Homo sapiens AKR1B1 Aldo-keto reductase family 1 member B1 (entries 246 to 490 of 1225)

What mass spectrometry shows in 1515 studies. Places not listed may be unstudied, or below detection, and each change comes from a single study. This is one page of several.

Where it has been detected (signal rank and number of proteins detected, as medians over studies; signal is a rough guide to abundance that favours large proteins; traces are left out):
pancreatic islets | rank 360 of 4700 (3 studies, 240 to 1200)
pancreatic stellate cells | rank 270 of 2600 (2 studies, 150 to 400)
neurons | rank 400 of 5800 (1 study)
HUVEC | rank 420 of 6300 (6 studies, 370 to 890)
lung endothelial cells | rank 500 of 8500 (1 study)
brain microvascular endothelial cells | rank 380 of 4900 (5 studies, 320 to 900)
hippocampal graft (Homo sapiens with Mus musculus) | rank 470 of 7600 (1 study)
myoblasts (Homo sapiens with Zika virus) | rank 310 of 3300 (1 study)
Hs 766T cells | rank 270 of 2400 (2 studies, 260 to 270)
H4 neuroglioma cells | rank 320 of 3500 (1 study)
MOLT-4 cells | rank 410 of 5600 (2 studies, 340 to 480)
endothelial colony forming cells | rank 500 of 8300 (1 study)
liver endothelial cells | rank 500 of 8400 (1 study)
cartilage chondrocytes | rank 300 of 3100 (1 study)
WM239A cells | rank 460 of 7200 (1 study)
MEL202 R625G-DEG cells | rank 490 of 7900 (1 study)
neural retina | rank 160 of 810 (1 study)
ovarian tumor | rank 480 of 7300 (3 studies, 470 to 580)
midbrain organoids | rank 370 of 4400 (2 studies, 240 to 500)
Jurkat cells | rank 430 of 5900 (18 studies, middle half 400 to 580)
neuroblastoma cells | rank 220 of 1600 (3 studies, 190 to 240)
skin tumor | rank 330 of 3500 (2 studies, 240 to 430)
limbal epithelial stem cells | rank 360 of 4100 (1 study)
induced pluripotent stem cells | rank 470 of 7000 (20 studies, middle half 320 to 760)
1321N1 cells | rank 590 of 11000 (1 study)
NB1 cells | rank 520 of 8300 (2 studies, 400 to 640)
cerebellum | rank 350 of 3700 (5 studies, 140 to 580)
sural nerve | rank 170 of 920 (1 study)
NALM-6 cells | rank 520 of 8100 (1 study)
differentiated SH-SY5Y cells | rank 210 of 1300 (1 study)
ventricular zone | rank 290 of 2600 (1 study)
high-grade glioma | rank 340 of 3500 (2 studies, 270 to 400)
BT40 cells | rank 390 of 4600 (1 study)
myoblasts | rank 300 of 2700 (2 studies, 280 to 320)
heart | rank 300 of 2800 (5 studies, 220 to 370)
H441 cells | rank 510 of 7600 (3 studies, 360 to 1000)
right atrial appendage | rank 370 of 3900 (1 study)
hTERT RPE-1 cells | rank 490 of 7100 (3 studies, 320 to 670)
dorsolateral prefrontal cortex | rank 310 of 2800 (1 study)
pluripotent stem cell-derived neurons | rank 370 of 4100 (1 study)
thymus | rank 330 of 3100 (1 study)
HEK293T cells | rank 420 of 5100 (48 studies, middle half 310 to 650)
cerebral organoids | rank 430 of 5400 (9 studies, middle half 280 to 630)
sperm | rank 300 of 2600 (9 studies, middle half 220 to 440)
SCaBER cells | rank 440 of 5400 (1 study)
H9 embryonic stem cells | rank 400 of 4600 (1 study)
retina | rank 380 of 4100 (2 studies, 370 to 390)
ECRF24 cells | rank 340 of 3300 (1 study)
Ramos cells | rank 400 of 4500 (5 studies, 320 to 600)
Capan-2 cells | rank 290 of 2400 (3 studies, 83 to 420)
lymphoma cell lines | rank 570 of 9100 (1 study)
NLF cells | rank 360 of 3600 (1 study)
lymph node | rank 270 of 2000 (1 study)
HPAC cells | rank 300 of 2400 (3 studies, 16 to 360)
HD-MB03 cells | rank 400 of 4300 (2 studies, 300 to 500)
fibroblasts (Homo sapiens with human cytomegalovirus) | rank 490 of 6600 (1 study)
MDA-MB-231 cells | rank 390 of 4100 (38 studies, middle half 290 to 600)
BJ fibroblasts | rank 300 of 2500 (1 study)
HFFF-TERT fibroblasts (Homo sapiens with Vaccinia virus) | rank 510 of 6900 (2 studies, 470 to 540)
MD55A3 cells | rank 530 of 7700 (1 study)
NBL-S cells | rank 380 of 3900 (1 study)
skull bone marrow | rank 400 of 4300 (1 study)
skin fibroblasts | rank 390 of 4100 (9 studies, middle half 190 to 460)
iPSC-derived cortical neurons | rank 450 of 5500 (2 studies, 310 to 600)
kidney endothelial cells | rank 570 of 8500 (1 study)
dermal fibroblasts | rank 450 of 5300 (10 studies, middle half 230 to 510)
OE33 cells | rank 420 of 4600 (2 studies, 260 to 570)
cerebral cortex | rank 420 of 4600 (6 studies, 350 to 710)
bone marrow stromal cells | rank 330 of 2800 (2 studies, 260 to 400)
NCI-H1650 cells | rank 360 of 3300 (1 study)
DAOY cells | rank 480 of 5900 (2 studies, 360 to 600)
peripheral nerve | rank 130 of 450 (1 study)
conventional CD4+ T cells | rank 340 of 3000 (1 study)
vertebra bone marrow | rank 460 of 5400 (1 study)
A375 cells | rank 470 of 5600 (16 studies, middle half 340 to 580)
neuroepithelial stem cells | rank 360 of 3200 (1 study)
meibomian gland carcinoma cells | rank 380 of 3800 (1 study)
frontal cortex | rank 370 of 3500 (6 studies, 300 to 1200)
cultured cancer cells | rank 580 of 8300 (1 study)
LM3 cells | rank 460 of 5300 (1 study)
Huh7 xenograft tumor (Homo sapiens with Mus musculus) | rank 420 of 4400 (1 study)
NT2-D1 cells | rank 440 of 4800 (1 study)
hESC-derived organoids | rank 540 of 7200 (1 study)
HFFF-TERT fibroblasts | rank 530 of 6900 (2 studies, 530 to 540)
N/TERT keratinocytes | rank 440 of 4700 (1 study)
iPSC-derived cardiomyocytes | rank 440 of 4600 (8 studies, middle half 140 to 760)
frontal lobe | rank 350 of 3000 (1 study)
cancer cell lines | rank 540 of 6900 (2 studies, 390 to 690)
bone marrow mesenchymal progenitor cells | rank 380 of 3500 (1 study)
thyroid gland | rank 410 of 4000 (3 studies, 400 to 550)
pelvis bone marrow | rank 480 of 5500 (1 study)
endometrial stromal cells | rank 230 of 1300 (1 study)
JSQ-3 cells | rank 380 of 3300 (1 study)
lentoid bodies | rank 620 of 8700 (1 study)
blood outgrowth endothelial cells | rank 600 of 8300 (1 study)
meningioma | rank 220 of 1100 (3 studies, 180 to 420)
RD cells | rank 590 of 7700 (2 studies, 420 to 760)
IMR-90 cells | rank 580 of 7500 (1 study)
monocytes (Homo sapiens with Zika virus) | rank 360 of 2800 (1 study)
92-1 cells | rank 360 of 2900 (1 study)
SK-N-BE(2)-C cells | rank 460 of 4700 (1 study)
LNCaP-abl cells | rank 290 of 1900 (1 study)
proximal tubular epithelial cells | rank 540 of 6400 (1 study)
MDA-MB-468 cells | rank 510 of 5600 (5 studies, 310 to 1200)
H1975 cells | rank 370 of 3000 (1 study)
T24 cells | rank 450 of 4400 (4 studies, 73 to 1400)
pancreatic β-like cell spheroids | rank 330 of 2400 (1 study)
HEK293 cells | rank 510 of 5500 (52 studies, middle half 320 to 710)
IGROV1 cells | rank 500 of 5200 (1 study)
heart left ventricle | rank 380 of 3100 (5 studies, 260 to 430)
SaOS-2 cells | rank 510 of 5400 (2 studies, 290 to 730)
prostate tumor xenograft | rank 270 of 1500 (1 study)
brown adipocytes | rank 380 of 3100 (1 study)
peripheral blood leukocytes | rank 440 of 4100 (1 study)
RPE1 cells | rank 380 of 3000 (6 studies, 87 to 1300)
iPS cells | rank 400 of 3400 (5 studies, 200 to 690)
HFFF-TERT fibroblasts (Homo sapiens with human cytomegalovirus) | rank 530 of 5800 (1 study)
SGBS preadipocytes | rank 360 of 2600 (1 study)
entorhinal cortex | rank 490 of 4800 (1 study)
hippocampus | rank 460 of 4100 (4 studies, 320 to 520)
NCH82 cells | rank 360 of 2600 (1 study)
liver metastasis | rank 590 of 7000 (1 study)
articular cartilage | rank 440 of 3800 (2 studies, 380 to 500)
lung | rank 410 of 3400 (9 studies, middle half 360 to 470)
H4 cells | rank 510 of 5100 (1 study)
cholangiocytes | rank 610 of 7500 (1 study)
meninges | rank 380 of 2800 (2 studies, 350 to 400)
Calu-3 cells | rank 620 of 7400 (2 studies, 410 to 820)
endothelial cells | rank 370 of 2700 (2 studies, 210 to 530)
HEK293A cells | rank 480 of 4400 (1 study)
amygdala | rank 300 of 1700 (1 study)
SCC61 cells | rank 420 of 3300 (1 study)
iPSC-derived neural cells | rank 660 of 8300 (1 study)
cerebellar cortex | rank 250 of 1100 (2 studies, 110 to 390)
CD8+ T cells | rank 360 of 2400 (4 studies, 190 to 960)
mature monocyte-derived dendritic cells (Homo sapiens with human herpesvirus 2) | rank 460 of 3800 (1 study)
T-ALL cells | rank 510 of 4800 (2 studies, 420 to 600)
olfactory mucosa | rank 420 of 3300 (1 study)
iPSC-derived neural stem cells (Homo sapiens with Dengue virus) | rank 280 of 1500 (1 study)
occipital cortex | rank 460 of 3800 (1 study)
CuFi-5 cells | rank 450 of 3700 (1 study)
HFFF2 cells (Homo sapiens with Human betaherpesvirus 5) | rank 620 of 6800 (1 study)
CA1 region of hippocampus | rank 550 of 5300 (1 study)
tumor interstitial fluid | rank 280 of 1400 (2 studies, 230 to 330)
MNT-1 cells | rank 570 of 5800 (2 studies, 230 to 910)
BxPC-3 cells | rank 440 of 3300 (3 studies, 430 to 490)
mammary epithelial and breast cancer cell lines | rank 500 of 4300 (1 study)
LPS141 cells | rank 620 of 6600 (1 study)
lung tumor | rank 520 of 4700 (5 studies, 400 to 1000)
iPSC-derived retinal pigment epithelium | rank 660 of 7600 (1 study)
liver sinusoidal endothelial cells | rank 630 of 6800 (1 study)
pancreatic tumor | rank 550 of 5100 (4 studies, 290 to 610)
A1847 cells | rank 510 of 4400 (1 study)
parietal cortex | rank 470 of 3700 (1 study)
CD3+ T cells | rank 430 of 3100 (1 study)
colon mucosa | rank 470 of 3700 (4 studies, 410 to 640)
monocyte-derived mature dendritic cells (Homo sapiens with Human alphaherpesvirus 2) | rank 480 of 3900 (1 study)
HSMM-C3 cells | rank 500 of 4100 (1 study)
HepAD38 cells | rank 510 of 4400 (1 study)
MCF10A cells | rank 450 of 3400 (11 studies, middle half 310 to 740)
SK-MEL-147 cells | rank 690 of 8000 (1 study)
nasal epithelium ALI culture | rank 510 of 4300 (1 study)
bronchial epithelial cells (Homo sapiens with Severe acute respiratory syndrome coronavirus 2) | rank 570 of 5400 (1 study)
thoracic aorta | rank 650 of 6800 (1 study)
LP-1 cells | rank 710 of 8100 (1 study)
bladder cancer cell lines | rank 550 of 4900 (1 study)
HAP1 cells | rank 660 of 7100 (11 studies, middle half 530 to 800)
differentiated neural progenitor cells | rank 610 of 5900 (1 study)
temporal lobe | rank 490 of 3800 (1 study)
osteoblasts | rank 670 of 7100 (1 study)
kidney perfusate | rank 140 of 310 (1 study)
dermal microvascular endothelial cells | rank 650 of 6700 (2 studies, 280 to 1000)
pelvis | rank 590 of 5400 (1 study)
fibroblasts | rank 610 of 5700 (6 studies, 350 to 1400)
bronchial epithelial cells (Homo sapiens with Severe acute respiratory syndrome-related coronavirus) | rank 590 of 5400 (1 study)
ARPE-19 cells | rank 650 of 6600 (2 studies, 360 to 950)
middle temporal gyrus | rank 460 of 3200 (1 study)
pancreatic duct-like organoids | rank 580 of 5200 (2 studies, 450 to 710)
gingival crevicular fluid | rank 240 of 880 (1 study)
kidney | rank 440 of 3000 (9 studies, middle half 280 to 740)
peripheral blood mononuclear cells | rank 630 of 5900 (5 studies, 480 to 980)
Calu-3 cells (Homo sapiens with Severe acute respiratory syndrome coronavirus 2) | rank 710 of 7400 (4 studies, 370 to 1200)
MUTZ-3 cells | rank 530 of 4200 (1 study)
iPSC-derived neuronal cells | rank 720 of 7600 (1 study)
SW1990 cells | rank 690 of 7000 (1 study)
bronchoalveolar lavage fluid | rank 360 of 1900 (4 studies, 140 to 2800)
UM-UC-3 cells | rank 530 of 4100 (2 studies, 490 to 580)
OCI-AML5 cells | rank 640 of 5900 (1 study)
HepG2 cells | rank 640 of 6000 (20 studies, middle half 420 to 1000)
pheochromocytoma cells | rank 500 of 3600 (1 study)
Tig120 fibroblasts | rank 490 of 3500 (1 study)
dental pulp | rank 250 of 870 (1 study)
EBC-1 cells | rank 590 of 5000 (2 studies, 260 to 920)
nasal epithelium ALI culture (Homo sapiens with Severe acute respiratory syndrome coronavirus 2) | rank 550 of 4300 (1 study)
cortical organoids | rank 580 of 4800 (5 studies, 63 to 1100)
hepatic progenitor cells | rank 490 of 3400 (1 study)
leukemic stem/progenitor cells | rank 750 of 7800 (1 study)
hepatic stellate cells | rank 680 of 6400 (1 study)
BEAS-2B cells | rank 610 of 5100 (2 studies, 210 to 1000)
AC16 cells | rank 680 of 6500 (2 studies, 630 to 730)
regulatory T cells | rank 470 of 3100 (1 study)
carotid atherosclerotic plaque | rank 470 of 3000 (2 studies, 380 to 560)
AC16 cells (Homo sapiens with Severe acute respiratory syndrome coronavirus 2) | rank 560 of 4400 (1 study)
HEK293T cells (Homo sapiens with Severe acute respiratory syndrome coronavirus 2) | rank 620 of 5200 (1 study)
U2OS cells | rank 630 of 5400 (17 studies, middle half 500 to 810)
cortical neurons | rank 400 of 2200 (1 study)
anus | rank 440 of 2600 (1 study)
intermediate monocytes | rank 550 of 4100 (1 study)
mature monocyte-derived dendritic cells (Homo sapiens with human herpesvirus 1) | rank 530 of 3800 (1 study)
T-REx-293 cells | rank 730 of 7100 (2 studies, 530 to 920)
C1R cells | rank 410 of 2200 (1 study)
SU-DIPGXIII cells | rank 440 of 2600 (1 study)
pluripotent stem cells | rank 650 of 5600 (1 study)
MO3.13 cells | rank 390 of 2000 (2 studies, 380 to 400)
T cells | rank 530 of 3700 (7 studies, 250 to 1300)
brainstem organoids | rank 480 of 3000 (1 study)
PeTa cells | rank 530 of 3700 (1 study)
fibroblasts (Homo sapiens with Murine respirovirus) | rank 750 of 7300 (1 study)
CD4+ T cells | rank 630 of 5200 (4 studies, 360 to 2000)
glioblastoma tumor | rank 490 of 3100 (1 study)
HCC38 cells | rank 270 of 960 (1 study)
neural stem cells | rank 810 of 8400 (2 studies, 480 to 1100)
iPSC-derived neural stem cells | rank 340 of 1500 (1 study)
mature monocyte-derived dendritic cells | rank 550 of 3800 (1 study)
perirhinal cortex | rank 620 of 4900 (1 study)
prefrontal cortex | rank 360 of 1600 (3 studies, 190 to 980)
organotypic epidermis | rank 730 of 6700 (1 study)
bronchial epithelial cells | rank 540 of 3700 (3 studies, 470 to 1700)
synovial membrane | rank 750 of 7000 (1 study)
HMC3 cells | rank 800 of 8100 (2 studies, 170 to 1400)
lymph node perfusate | rank 350 of 1500 (1 study)
ovarian carcinoma | rank 600 of 4400 (1 study)
HBEC3-KT cells | rank 610 of 4600 (1 study)
mesenchymal stem cells | rank 720 of 6300 (3 studies, 140 to 1100)
KG-1 cells | rank 710 of 6000 (1 study)
WaGa cells (Homo sapiens with Merkel cell polyomavirus) | rank 590 of 4200 (1 study)
iPSC-derived cardiac cells | rank 750 of 6800 (1 study)
sensorimotor cortex | rank 520 of 3200 (1 study)
WPMY-1 cells | rank 510 of 3100 (1 study)
trophectoderm-like cells | rank 850 of 8600 (1 study)
OCI-AML2 cells | rank 660 of 5200 (2 studies, 430 to 900)
AML cells | rank 700 of 5800 (4 studies, 340 to 1900)
monocyte-derived mature dendritic cells (Homo sapiens with Human alphaherpesvirus 1) | rank 580 of 3900 (1 study)
monocyte-derived mature dendritic cells | rank 580 of 3900 (1 study)
sonicate fluid | rank 400 of 1900 (2 studies, 210 to 590)